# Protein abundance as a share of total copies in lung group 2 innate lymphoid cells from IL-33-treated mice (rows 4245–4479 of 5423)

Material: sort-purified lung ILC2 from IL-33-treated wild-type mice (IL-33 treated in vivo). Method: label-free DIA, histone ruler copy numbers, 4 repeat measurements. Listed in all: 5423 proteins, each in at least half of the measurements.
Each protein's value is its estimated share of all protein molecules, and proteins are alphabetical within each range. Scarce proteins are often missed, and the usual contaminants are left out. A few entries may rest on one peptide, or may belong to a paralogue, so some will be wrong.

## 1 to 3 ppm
gene	accession	description
Accs	A2AIG8	1-aminocyclopropane-1-carboxylate synthase-like protein 1
Adat2	Q6P6J0	tRNA-specific adenosine deaminase 2
Ahsa2	Q8N9S3	Activator of 90 kDa heat shock protein ATPase homolog 2
Alg1	Q921Q3	Chitobiosyldiphosphodolichol beta-mannosyltransferase
Ankrd10	Q99LW0	Ankyrin repeat domain-containing protein 10
Antkmt	Q501J2	Adenine nucleotide translocase lysine N-methyltransferase
Arap1	Q4LDD4	Arf-GAP with Rho-GAP domain, ANK repeat and PH domain-containing protein 1
Arfgef1	G3X9K3	Brefeldin A-inhibited guanine nucleotide-exchange protein 1
Arid1b	E9Q4N7	AT-rich interactive domain-containing protein 1B
Ark2n	Q8BH50	Protein ARK2N
Arsb	P50429	Arylsulfatase B
Ascc1	Q9D8Z1	Activating signal cointegrator 1 complex subunit 1
Ascc2	Q91WR3	Activating signal cointegrator 1 complex subunit 2
Batf	O35284	Basic leucine zipper transcriptional factor ATF-like
Becn1	O88597	Beclin-1
Bin3	Q9JI08	Bridging integrator 3
Bod1l	E9Q6J5	Biorientation of chromosomes in cell division protein 1-like 1
Brd7	O88665	Bromodomain-containing protein 7
Brms1	Q99N20	Breast cancer metastasis-suppressor 1 homolog
C2cd5	Q7TPS5	C2 domain-containing protein 5
Cavin1	O54724	Caveolae-associated protein 1
Ccnh	Q61458	Cyclin-H
Ccr4	P51680	C-C chemokine receptor type 4
Cd36	Q08857	Platelet glycoprotein 4
Cdk13	Q69ZA1	Cyclin-dependent kinase 13
Cep170	Q6A065	Centrosomal protein of 170 kDa
Cep250	Q60952	Centrosome-associated protein CEP250
Chchd7	Q8K2Q5	Coiled-coil-helix-coiled-coil-helix domain-containing protein 7
Chd1l	Q9CXF7	Chromodomain-helicase-DNA-binding protein 1-like
Chd2	E9PZM4	Chromodomain-helicase-DNA-binding protein 2
Chd8	Q09XV5	Chromodomain-helicase-DNA-binding protein 8
Chmp7	Q8R1T1	Charged multivesicular body protein 7
Chtf18	Q8BIW9	Chromosome transmission fidelity protein 18 homolog
Chtf8	P0CG15	Chromosome transmission fidelity protein 8 homolog
Cib1	Q9Z0F4	Calcium and integrin-binding protein 1
Cog4	Q8R1U1	Conserved oligomeric Golgi complex subunit 4
Col6a1	Q04857	Collagen alpha-1(VI) chain
Commd8	Q9CZG3	COMM domain-containing protein 8
Commd9	Q8K2Q0	COMM domain-containing protein 9
Comp	Q9R0G6	Cartilage oligomeric matrix protein
Cpb2	Q9JHH6	Carboxypeptidase B2
Crbn	Q8C7D2	Protein cereblon
Crtc2	Q3U182	CREB-regulated transcription coactivator 2
Cstf2t	Q8C7E9	Cleavage stimulation factor subunit 2 tau variant
Ddx19b	Q8R3C7	DEAD (Asp-Glu-Ala-Asp) box polypeptide 19b
Ddx20	Q9JJY4	Probable ATP-dependent RNA helicase DDX20
Dgcr8	Q9EQM6	Microprocessor complex subunit DGCR8
Dgkz	Q80UP3	Diacylglycerol kinase zeta
Dhodh	O35435	Dihydroorotate dehydrogenase (quinone), mitochondrial
Dip2b	Q3UH60	Disco-interacting protein 2 homolog B
Dipk2a	Q3USZ8	Divergent protein kinase domain 2A
Dnmbp	Q6TXD4	Dynamin-binding protein
Dph5	Q9CWQ0	Diphthine methyl ester synthase
Eaf1	Q9D4C5	ELL-associated factor 1
Eeig1	Q78T81	Early estrogen-induced gene 1 protein
Ehmt1	Q5DW34	Histone-lysine N-methyltransferase EHMT1
Endog	O08600	Endonuclease G, mitochondrial
Ep400	Q8CHI8	E1A-binding protein p400
Ercc1	P07903	DNA excision repair protein ERCC-1
Fam104a	A2A6P4	Family with sequence similarity 104, member A
Fbxl20	Q9CZV8	F-box/LRR-repeat protein 20
Fndc3a	Q8BX90	Fibronectin type-III domain-containing protein 3A
Fos	P01101	Protein c-Fos
Fsd1l	Q8BYN5	FSD1-like protein
Fut11	Q8BHC9	GDP-fucose protein O-fucosyltransferase 4
Gabpb1	Q00420	GA-binding protein subunit beta-1
Galnt4	O08832	Polypeptide N-acetylgalactosaminyltransferase 4
Gba1	P17439	Lysosomal acid glucosylceramidase
Gle1	Q8R322	mRNA export factor GLE1
Gna15	P30678	Guanine nucleotide-binding protein subunit alpha-15
Gnaq	P21279	Guanine nucleotide-binding protein G(q) subunit alpha
Gns	Q8BFR4	N-acetylglucosamine-6-sulfatase
Golga3	P55937	Golgin subfamily A member 3
Gpatch8	A2A6A1	G patch domain-containing protein 8
Gpr143	P70259	G-protein coupled receptor 143
Grk3	Q3UYH7	G protein-coupled receptor kinase 3
Gtf2a1	Q99PM3	Transcription initiation factor IIA subunit 1
Gtf3c3	Q3TMP1	General transcription factor IIIC, polypeptide 3
Gtpbp8	Q9CY28	GTP-binding protein 8
H2-Eb1	P04231	H-2 class II histocompatibility antigen, E-S beta chain
Haus1	Q8BHX1	HAUS augmin-like complex subunit 1
Haus4	Q8BFT2	HAUS augmin-like complex subunit 4
Haus5	Q9D786	HAUS augmin-like complex subunit 5
Haus6	Q6NV99	HAUS augmin-like complex, subunit 6
Hbs1l	Q69ZS7	HBS1-like protein
Hdac8	Q8VH37	Histone deacetylase 8
Hectd1	Q69ZR2	E3 ubiquitin-protein ligase HECTD1
Hltf	Q6PCN7	Helicase-like transcription factor
Hmgcs1	Q8JZK9	Hydroxymethylglutaryl-CoA synthase, cytoplasmic
Hus1	Q8BQY8	Checkpoint protein HUS1
Hycc1	Q6P9N1	Hyccin
Ifit3	Q64345	Interferon-induced protein with tetratricopeptide repeats 3
Ifitm3	Q9CQW9	Interferon-induced transmembrane protein 3
Ighm	P01872	Immunoglobulin heavy constant mu
Ing5	Q9D8Y8	Inhibitor of growth protein 5
Irak3	Q8K4B2	Interleukin-1 receptor-associated kinase 3
Isoc2b	Q9DCC7	Isochorismatase domain-containing protein 2B
Jade2	Q6ZQF7	E3 ubiquitin-protein ligase Jade-2
Kctd17	A0A2R8VHM0	Potassium channel tetramerisation domain-containing 17
Kif3b	Q61771	Kinesin-like protein KIF3B
Klhl25	Q8R2P1	Kelch-like protein 25
Kpna2	P52293	Importin subunit alpha-1
Limd1	Q9QXD8	LIM domain-containing protein 1
Lpp	Q8BFW7	Lipoma-preferred partner homolog
Lsg1	Q3UM18	Large subunit GTPase 1 homolog
Lsm1	Q8VC85	U6 snRNA-associated Sm-like protein LSm1
Map4k2	Q61161	Mitogen-activated protein kinase kinase kinase kinase 2
Map7d1	A2AJI0	MAP7 domain-containing protein 1
Mdc1	Q5PSV9	Mediator of DNA damage checkpoint protein 1
Med1	Q925J9	Mediator of RNA polymerase II transcription subunit 1
Med16	Q6PGF3	Mediator of RNA polymerase II transcription subunit 16
Med17	Q8VCD5	Mediator of RNA polymerase II transcription subunit 17
Med30	Q9CQI9	Mediator of RNA polymerase II transcription subunit 30
Mettl21A	Q9CQL0	Protein N-lysine methyltransferase METTL21A
Mideas	E9Q2I4	ELM2 and Myb/SANT-like domain-containing 1
Mkrn1	Q9QXP6	E3 ubiquitin-protein ligase makorin-1
Mon2	Q80TL7	Protein MON2 homolog
Mphosph8	Q3TYA6	M-phase phosphoprotein 8
Mplkip	Q9D011	M-phase-specific PLK1-interacting protein
Mppe1	Q80XL7	Metallophosphoesterase 1
Mrps18c	Q8R2L5	Small ribosomal subunit protein bS18m
Msh3	P13705	DNA mismatch repair protein Msh3
Mtmr1	Q9Z2C4	Phosphatidylinositol-3-phosphate phosphatase MTMR1
Mtmr14	Q8VEL2	Phosphatidylinositol-3,5-bisphosphate 3-phosphatase MTMR14
Mtmr6	Q8VE11	Phosphatidylinositol-3,5-bisphosphate 3-phosphatase MTMR6
Mtor	Q9JLN9	Serine/threonine-protein kinase mTOR
Myl11	P97457	Myosin regulatory light chain 11
Naa30	Q8CES0	N-alpha-acetyltransferase 30
Nab2	Q61127	NGFI-A-binding protein 2
Ncaph2	Q8BSP2	Condensin-2 complex subunit H2
Ncdn	Q9Z0E0	Neurochondrin
Nemp1	Q6ZQE4	Nuclear envelope integral membrane protein 1
Nhlrc3	Q8CCH2	NHL repeat-containing protein 3
Nop53	Q8BK35	Ribosome biogenesis protein NOP53
Nsrp1	Q5NCR9	Nuclear speckle splicing regulatory protein 1
Nsun5	Q8K4F6	28S rRNA (cytosine-C(5))-methyltransferase
Orc1	Q9Z1N2	Origin recognition complex subunit 1
Orc3	Q9JK30	Origin recognition complex subunit 3
Orc5	Q9WUV0	Origin recognition complex subunit 5
Osbpl9	A2A8Z1	Oxysterol-binding protein-related protein 9
P2rx4	Q9JJX6	P2X purinoceptor 4
Pcf11	G3X9Z4	Pre-mRNA cleavage complex 2 protein Pcf11
Pgap1	Q3UUQ7	GPI inositol-deacylase
Phf2	Q9WTU0	Lysine-specific demethylase PHF2
Pias1	O88907	E3 SUMO-protein ligase PIAS1
Pih1d1	Q9CQJ2	PIH1 domain-containing protein 1
Plcl2	Q8K394	Inactive phospholipase C-like protein 2
Plscr1	Q9JJ00	Phospholipid scramblase 1
Pold4	Q9CWP8	DNA polymerase delta subunit 4
Polr1b	P70700	DNA-directed RNA polymerase I subunit RPA2
Polr3c	Q9D483	DNA-directed RNA polymerase III subunit RPC3
Prcc	Q9EQC8	Papillary Renal Cell carcinoma (Translocation-associated)
Prkca	P20444	Protein kinase C alpha type
Prmt6	Q6NZB1	Protein arginine N-methyltransferase 6
Prpf39	Q8K2Z2	Pre-mRNA-processing factor 39
Ptpn9	O35239	Tyrosine-protein phosphatase non-receptor type 9
Ptpre	P49446	Receptor-type tyrosine-protein phosphatase epsilon
Q3TTL0	Q3TTL0	Uncharacterized protein C3orf38 homolog
Q8R3Y5	Q8R3Y5	Uncharacterized protein C19orf47 homolog
Q9CRW3	Q9CRW3	UPF0538 protein C2orf76 homolog
Rab22a	P35285	Ras-related protein Rab-22A
Rab2b	P59279	Ras-related protein Rab-2B
Rabgap1	A2AWA9	Rab GTPase-activating protein 1
Rabl6	Q5U3K5	Rab-like protein 6
Rap1gap2	Q5SVL6	Rap1 GTPase-activating protein 2
Rapgef6	B2RUJ6	Rap guanine nucleotide exchange factor (GEF) 6
Rasa1	E9PYG6	RAS p21 protein activator 1
Rbmx2	Q8R0F5	RNA-binding motif protein, X-linked 2
Rchy1	Q9CR50	RING finger and CHY zinc finger domain-containing protein 1
Rfx5	Q9JL61	DNA-binding protein Rfx5
Rfxap	Q8VCG9	Regulatory factor X-associated protein
Rgs3	Q9DC04	Regulator of G-protein signaling 3
Rhbdd1	Q8BHC7	Rhomboid-related protein 4
Rmnd5a	Q80YQ8	E3 ubiquitin-protein ligase RMND5A
Rnasel	Q05921	2-5A-dependent ribonuclease
Rptor	Q8K4Q0	Regulatory-associated protein of mTOR
Rusf1	Q91W34	RUS family member 1
Sco1	Q5SUC9	Protein SCO1 homolog, mitochondrial
Sdcbp	O08992	Syntenin-1
Sdhaf1	Q3U276	Succinate dehydrogenase assembly factor 1, mitochondrial
Selenoo	Q9DBC0	Protein adenylyltransferase SelO, mitochondrial
Setd1a	E9PYH6	Histone-lysine N-methyltransferase SETD1A
Sftpa1	P35242	Pulmonary surfactant-associated protein A
Sgpp1	Q9JI99	Sphingosine-1-phosphate phosphatase 1
Sharpin	Q91WA6	Sharpin
Shoc2	O88520	Leucine-rich repeat protein SHOC-2
Sidt2	Q8CIF6	SID1 transmembrane family member 2
Slc25a35	Q5SWT3	Solute carrier family 25 member 35
Slc35a3	Q8R1T4	UDP-N-acetylglucosamine transporter
Slc35e1	Q8CD26	Solute carrier family 35 member E1
Slc38a10	Q5I012	Solute carrier family 38 member 10
Slc4a7	Q8BTY2	Sodium bicarbonate cotransporter 3
Smad4	P97471	Mothers against decapentaplegic homolog 4
Smarca2	Q6DIC0	SWI/SNF-related matrix-associated actin-dependent regulator of chromatin subfamily A member 2
Smc5	Q8CG46	Structural maintenance of chromosomes protein 5
Smc6	Q924W5	Structural maintenance of chromosomes protein 6
Smg9	Q9DB90	Nonsense-mediated mRNA decay factor SMG9
Smyd3	Q9CWR2	Histone-lysine N-methyltransferase SMYD3
Sp3	O70494	Transcription factor Sp3
Spart	Q8R1X6	Spartin
Specc1	Q5SXY1	Cytospin-B
Spty2d1	Q68FG3	Protein SPT2 homolog
Stam2	O88811	Signal transducing adapter molecule 2
Stx18	Q8VDS8	Syntaxin-18
Synj1	Q8CHC4	Synaptojanin-1
Tada3	Q8R0L9	Transcriptional adapter 3
Taf5l	Q91WQ5	TAF5-like RNA polymerase II p300/CBP-associated factor-associated factor 65 kDa subunit 5L
Taf6l	Q8R2K4	TAF6-like RNA polymerase II p300/CBP-associated factor-associated factor 65 kDa subunit 6L
Taf8	Q9EQH4	Transcription initiation factor TFIID subunit 8
Tatdn1	Q6P8M1	Deoxyribonuclease TATDN1
Tax1bp1	Q3UKC1	Tax1-binding protein 1 homolog
Tcirg1	Q9JHF5	V-type proton ATPase subunit a
Tent4b	Q68ED3	Terminal nucleotidyltransferase 4B
Tm9sf1	Q9DBU0	Transmembrane 9 superfamily member 1
Tom1	O88746	Target of Myb1 membrane trafficking protein
Trappc11	B2RXC1	Trafficking protein particle complex subunit 11
Trappc8	A0A286YCX6	Trafficking protein particle complex 8
Trerf1	Q8BXJ2	Transcriptional-regulating factor 1
Trim26	Q99PN3	Tripartite motif-containing protein 26
Trim30a	P15533	Tripartite motif-containing protein 30A
Trim65	Q8BFW4	E3 ubiquitin-protein ligase TRIM65
Ttc4	Q8R3H9	Tetratricopeptide repeat protein 4
Ttc7a	Q8BGB2	Tetratricopeptide repeat protein 7A
Tut7	Q5BLK4	Terminal uridylyltransferase 7
Uba52	P62984	Ubiquitin-ribosomal protein eL40 fusion protein
Upf2	A2AT37	Regulator of nonsense transcripts 2
Urb1	Q571H0	Nucleolar pre-ribosomal-associated protein 1
Use1	Q9CQ56	Vesicle transport protein USE1
Vamp2	P63044	Vesicle-associated membrane protein 2
Vps18	Q8R307	Vacuolar protein sorting-associated protein 18 homolog
Yrdc	Q3U5F4	Threonylcarbamoyl-AMP synthase
Zdhhc21	Q9D270	Palmitoyltransferase ZDHHC21
Zfp36l1	P23950	mRNA decay activator protein ZFP36L1
Znf511	Q6P0X2	Zinc finger protein 511
Znf592	Q8BHZ4	Zinc finger protein 592